## Methanococcus maripaludis A1A0 ATPase, subunit H (atpH)

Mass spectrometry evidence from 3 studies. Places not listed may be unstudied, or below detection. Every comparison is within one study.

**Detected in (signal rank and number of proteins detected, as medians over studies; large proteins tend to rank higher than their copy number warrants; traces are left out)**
• cultured cells  no. 260 of 730 (3 studies, 85 to 350)
• cultured cells (Methanococcus maripaludis with Desulfovibrio vulgaris)  no. 570 of 3000 (1 study)

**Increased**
• HR2 coculture sample 300 vs ancestral coculture [syntrophic coculture of Methanococcus maripaludis and Desulfovibrio vulgaris]: 2.1x (n=5)
• HR2 coculture sample 1000 vs ancestral coculture [syntrophic coculture of Methanococcus maripaludis and Desulfovibrio vulgaris]: 2.3x (n=5)